**Danio rerio ptbp1b Polypyrimidine tract-binding protein 1 [F1QKG2]**

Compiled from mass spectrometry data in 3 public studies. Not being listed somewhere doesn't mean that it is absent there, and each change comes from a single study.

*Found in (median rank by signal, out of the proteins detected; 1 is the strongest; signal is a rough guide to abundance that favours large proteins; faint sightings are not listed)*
PAC2 cells	rank 1100 of 6400 (1 study)
larval trunk	rank 3100 of 6800 (1 study)
liver	rank 3400 of 5200 (1 study)